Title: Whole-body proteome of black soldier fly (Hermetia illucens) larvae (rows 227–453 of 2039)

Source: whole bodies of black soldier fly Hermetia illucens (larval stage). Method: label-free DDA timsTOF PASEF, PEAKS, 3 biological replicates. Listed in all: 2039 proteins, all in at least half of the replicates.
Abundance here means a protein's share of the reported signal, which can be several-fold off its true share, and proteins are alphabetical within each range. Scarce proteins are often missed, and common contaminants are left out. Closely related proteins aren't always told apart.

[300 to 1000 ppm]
Gene or accession	Description
XP_037902836.1	D-3-phosphoglycerate dehydrogenase
XP_037904354.1	TOM1-like protein 2 isoform X3
XP_037904532.1	uncharacterized protein LOC119647590
XP_037904709.1	arginine kinase isoform X1
XP_037904770.1	peroxidasin
XP_037905470.1	succinyl-CoA:3-ketoacid-coenzyme A transferase mitochondrial
XP_037905493.1	glutactin-like
XP_037905501.1	NADH-cytochrome b5 reductase 2
XP_037906141.1	GDP-mannose 4 6 dehydratase
XP_037906613.1	digestive cysteine proteinase 1-like
XP_037908463.1	glutathione S-transferase 1-like
XP_037908750.1	inactive glutathione S-transferase D3-like
XP_037909401.1	uncharacterized protein LOC119650607
XP_037909482.1	metal transporter CNNM4 isoform X2
XP_037910094.1	protein D2-like isoform X2
XP_037910318.1	uncharacterized protein LOC119651060
XP_037910406.1	protein Skeletor isoforms B/C isoform X2
XP_037911733.1	valacyclovir hydrolase
XP_037912960.1	alpha-2-macroglobulin receptor-associated protein
XP_037913078.1	cytochrome c oxidase subunit 5B mitochondrial-like
XP_037913865.1	farnesol dehydrogenase-like
XP_037913888.1	farnesol dehydrogenase-like
XP_037914292.1	embryonic protein DC-8 isoform X3
XP_037914570.1	protein transport protein Sec24C
XP_037914716.1	trypsin beta-like
XP_037915031.1	dopamine N-acetyltransferase isoform X2
XP_037915358.1	D-aspartate oxidase
XP_037915899.1	26S proteasome regulatory subunit 6B
XP_037916250.1	uncharacterized protein LOC119654753
XP_037916330.1	dynamin-like 120 kDa protein mitochondrial isoform X4
XP_037917334.1	uncharacterized protein LOC119655503
XP_037917675.1	very-long-chain enoyl-CoA reductase
XP_037918133.1	general odorant-binding protein 99a-like isoform X1
XP_037918206.1	cAMP-dependent protein kinase type II regulatory subunit isoform X4
XP_037920468.1	uncharacterized protein DDB_G0271670
XP_037920613.1	eukaryotic translation initiation factor 3 subunit G-1 isoform X2
XP_037921226.1	uncharacterized protein LOC119658053
XP_037922488.1	poly
XP_037923904.1	protein unc-45 homolog B
XP_037924040.1	E3 SUMO-protein ligase RanBP2
XP_037924800.1	alpha-tocopherol transfer protein-like
XP_037925685.1	coatomer subunit epsilon
XP_037926348.1	uncharacterized protein LOC119661198

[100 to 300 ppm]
Gene or accession	Description
XP_037902817.1	probable trehalose-phosphate phosphatase 2 isoform X2
XP_037903052.1	ras-related protein Rab-5B
XP_037903115.1	heterogeneous nuclear ribonucleoprotein F-like
XP_037903253.1	uncharacterized protein LOC119646744
XP_037903263.1	probable cytochrome P450 6a14
XP_037903310.1	barrier-to-autointegration factor-like
XP_037904210.1	caprin homolog
XP_037904498.1	paramyosin long form isoform X1
XP_037904735.1	NADH dehydrogenase [ubiquinone] 1 beta subcomplex subunit 5 mitochondrial
XP_037904799.1	uncharacterized protein LOC119647754
XP_037904953.1	ras-interacting protein RIP3 isoform X1
XP_037904992.1	hexamerin-1.1-like
XP_037905096.1	eukaryotic translation initiation factor eIF1
XP_037905281.1	flexible cuticle protein 12-like
XP_037905384.1	sorting nexin lst-4
XP_037905661.1	acyl-protein thioesterase 2
XP_037905824.1	adenine phosphoribosyltransferase
XP_037906461.1	pantothenate kinase 3 isoform X3
XP_037906477.1	importin subunit alpha-7
XP_037906518.1	probable prefoldin subunit 6
XP_037906540.1	endocuticle structural protein SgAbd-6-like
XP_037906606.1	lon protease homolog mitochondrial isoform X2
XP_037906677.1	ubiquitin-conjugating enzyme E2 variant 1
XP_037906786.1	chymotrypsin BI-like isoform X2
XP_037906873.1	uncharacterized protein LOC119649000
XP_037907538.1	uncharacterized protein LOC119649456 isoform X1
XP_037907539.1	uncharacterized protein LOC119649456 isoform X2
XP_037907564.1	thioredoxin-like protein 1
XP_037907663.1	puromycin-sensitive aminopeptidase-like
XP_037907872.1	flightin isoform X1
XP_037907914.1	putative serine protease K12H4.7
XP_037908117.1	UDP-glucosyltransferase 2-like
XP_037908220.1	uncharacterized protein LOC119649874 isoform X6
XP_037908287.1	persulfide dioxygenase ETHE1 mitochondrial-like
XP_037908348.1	catalase isoform X3
XP_037908411.1	protein D2-like
XP_037909122.1	eukaryotic translation initiation factor 3 subunit H
XP_037909370.1	methionine aminopeptidase 2
XP_037909815.1	methenyltetrahydrofolate synthase domain-containing protein
XP_037909919.1	NHP2-like protein 1 homolog
XP_037910230.1	actin-related protein 2/3 complex subunit 1A-B
XP_037910298.1	uncharacterized protein LOC119651046 isoform X2
XP_037910365.1	unc-112-related protein
XP_037910429.1	probable multidrug resistance-associated protein lethal(2)03659
XP_037910707.1	programmed cell death protein 6
XP_037911831.1	annexin B10-like
XP_037912550.1	serine/threonine-protein phosphatase 5
XP_037912551.1	probable ATP-dependent RNA helicase pitchoune
XP_037912672.1	elongation factor G mitochondrial
XP_037912797.1	medium-chain acyl-CoA ligase ACSF2 mitochondrial
XP_037912996.1	larval cuticle protein A2B-like
XP_037913107.1	enolase
XP_037913505.1	protein obstructor-E
XP_037913936.1	farnesol dehydrogenase-like
XP_037914136.1	eukaryotic translation initiation factor 4H isoform X3
XP_037914233.1	echinoderm microtubule-associated protein-like 2 isoform X3
XP_037914438.1	serine/threonine-protein phosphatase beta isoform isoform X2
XP_037914558.1	transport and Golgi organization protein 2
XP_037914714.1	reticulon-1 isoform X1
XP_037914751.1	guanine nucleotide-binding protein subunit gamma-1
XP_037914971.1	transmembrane emp24 domain-containing protein 2
XP_037915231.1	transmembrane protease serine 9-like
XP_037915433.1	galactokinase-like isoform X2
XP_037915502.1	alpha-glucosidase 2
XP_037915745.1	protein transport protein Sec61 subunit beta
XP_037915912.1	RNA polymerase II transcriptional coactivator
XP_037916529.1	DNA ligase 1 isoform X2
XP_037916670.1	slit homolog 1 protein
XP_037916707.1	lipid droplet-associated hydrolase
XP_037916767.1	uncharacterized protein LOC119655117 isoform X1
XP_037917449.1	dehydrogenase/reductase SDR family member on chromosome X
XP_037917673.1	dynactin subunit 2
XP_037917679.1	cytochrome P450 9e2-like
XP_037917751.1	surface protein-like
XP_037917910.1	protein diaphanous
XP_037918520.1	uncharacterized protein LOC119656202 isoform X3
XP_037918724.1	nicotinate phosphoribosyltransferase isoform X1
XP_037918808.1	28S ribosomal protein S5 mitochondrial
XP_037918924.1	ATP-binding cassette sub-family D member 3
XP_037919097.1	ethanolamine kinase
XP_037919335.1	uncharacterized protein LOC119656799 isoform X2
XP_037919413.1	maestro heat-like repeat-containing protein family member 1
XP_037919531.1	alanyl-tRNA editing protein Aarsd1-B
XP_037919785.1	peptidoglycan-recognition protein 2-like
XP_037920035.1	pupal cuticle protein Edg-78E-like
XP_037920243.1	microsomal glutathione S-transferase 1-like isoform X2
XP_037920648.1	transmembrane protein 120 homolog
XP_037920678.1	hsc70-interacting protein 1-like
XP_037920921.1	glycine-rich cell wall structural protein-like
XP_037921468.1	uncharacterized protein LOC119658255
XP_037921515.1	protein THEM6
XP_037921599.1	'5''-3'' exoribonuclease 2 homolog
XP_037922202.1	glutamic acid-rich protein
XP_037922209.1	peptidoglycan-recognition protein LB-like isoform X3
XP_037922616.1	dihydropyrimidinase isoform X1
XP_037922787.1	isocitrate dehydrogenase
XP_037922925.1	secernin-2
XP_037922989.1	protease inhibitor-like
XP_037923068.1	charged multivesicular body protein 4c isoform X2
XP_037923078.1	mucin-5AC isoform X2
XP_037923124.1	glutamate--cysteine ligase isoform X2
XP_037923645.1	farnesol dehydrogenase-like
XP_037923678.1	MICOS complex subunit MIC27
XP_037923888.1	uncharacterized protein LOC119659707
XP_037924024.1	26S proteasome non-ATPase regulatory subunit 14-like
XP_037924057.1	L-galactose dehydrogenase-like
XP_037924082.1	thialysine N-epsilon-acetyltransferase isoform X1
XP_037924191.1	fibrinogen alpha chain-like
XP_037924309.1	retinal dehydrogenase 1-like
XP_037924578.1	calcineurin B homologous protein 1
XP_037924589.1	cuticle protein 21-like
XP_037924917.1	uncharacterized protein LOC119660439 isoform X1
XP_037925298.1	hepatoma-derived growth factor-related protein 2-like
XP_037925458.1	mitochondrial import inner membrane translocase subunit Tim13
XP_037925577.1	UV excision repair protein RAD23 homolog A
XP_037925743.1	apolipophorins
XP_037925947.1	twitchin isoform X10
XP_037926316.1	alcohol dehydrogenase 2-like
XP_037926615.1	juvenile hormone epoxide hydrolase 1-like isoform X3
XP_037926819.1	protein SCO1 homolog mitochondrial

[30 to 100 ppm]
Gene or accession	Description
XP_037902759.1	ceramide-1-phosphate transfer protein
XP_037903407.1	uncharacterized protein LOC119646856
XP_037904937.1	COP9 signalosome complex subunit 1b
XP_037905167.1	neurocalcin homolog
XP_037905239.1	uncharacterized protein LOC119647924 isoform X2
XP_037905325.1	ribosome maturation protein SBDS
XP_037905361.1	vacuolar protein sorting-associated protein VTA1 homolog
XP_037905472.1	succinyl-CoA:3-ketoacid-coenzyme A transferase mitochondrial-like isoform X2
XP_037905842.1	nedd8-activating enzyme E1 catalytic subunit
XP_037905916.1	ADP-ribose glycohydrolase OARD1-like
XP_037906397.1	uncharacterized protein LOC119648677
XP_037906533.1	peroxiredoxin-6-like
XP_037906887.1	ATP-binding cassette sub-family F member 3
XP_037907252.1	retinoid-inducible serine carboxypeptidase-like isoform X2
XP_037907311.1	uncharacterized protein LOC119649289
XP_037907416.1	transcription factor BTF3 homolog 4-like
XP_037907727.1	larval cuticle protein A3A-like
XP_037907781.1	spectrin alpha chain isoform X3
XP_037909157.1	BAG family molecular chaperone regulator 2 isoform X2
XP_037909635.1	calnexin isoform X2
XP_037909924.1	adenylosuccinate synthetase isoform X1
XP_037910444.1	fatty-acid amide hydrolase 2
XP_037910934.1	probable cytochrome P450 6a20
XP_037911280.1	serine protease easter-like isoform X2
XP_037912003.1	uncharacterized protein LOC119652135
XP_037912145.1	glucosidase 2 subunit beta
XP_037912294.1	beta-galactosidase-like
XP_037912436.1	transmembrane emp24 domain-containing protein 3
XP_037912526.1	uncharacterized protein LOC119652454
XP_037913910.1	nucleoprotein TPR isoform X3
XP_037914520.1	Golgi-specific brefeldin A-resistance guanine nucleotide exchange factor 1
XP_037915007.1	protein bicaudal D
XP_037915816.1	pleckstrin homology domain-containing family F member 1 homolog isoform X4
XP_037915944.1	seminal metalloprotease 1-like
XP_037916108.1	cuticle protein 16.5-like
XP_037916650.1	serine palmitoyltransferase 1
XP_037916720.1	esterase FE4-like isoform X2
XP_037916762.1	putative fatty acyl-CoA reductase CG8306
XP_037916774.1	calbindin-32 isoform X2
XP_037917065.1	CDP-diacylglycerol--inositol 3-phosphatidyltransferase
XP_037917382.1	protein 5NUC-like
XP_037917415.1	juvenile hormone epoxide hydrolase 1-like isoform X1
XP_037917674.1	trypsin delta-like
XP_037917686.1	elongin-C isoform X2
XP_037917810.1	vanin-like protein 1
XP_037917882.1	aminoacyl tRNA synthase complex-interacting multifunctional protein 1
XP_037917921.1	far upstream element-binding protein 1 isoform X6
XP_037918894.1	integrin alpha-PS2 isoform X2
XP_037919257.1	disks large 1 tumor suppressor protein isoform X4
XP_037919726.1	adult cuticle protein 1-like
XP_037919801.1	von Willebrand factor A domain-containing protein 8
XP_037919859.1	uncharacterized protein LOC119657151
XP_037920159.1	low-density lipoprotein receptor-related protein 2
XP_037920640.1	'bis(5''-adenosyl)-triphosphatase enpp4-like
XP_037920692.1	ran-binding protein 16
XP_037921615.1	pupal cuticle protein Edg-78E-like
XP_037921763.1	uncharacterized protein LOC119658435
XP_037922479.1	zinc finger protein ZPR1 isoform X3
XP_037923950.1	multidrug resistance-associated protein 4-like
XP_037924454.1	14-3-3 protein zeta isoform X2
XP_037925122.1	single-stranded DNA-binding protein mitochondrial
XP_037926353.1	apoptosis inhibitor 5 homolog
XP_037927005.1	endoplasmic reticulum metallopeptidase 1-like
XP_037927091.1	serine protease inhibitor 28Dc-like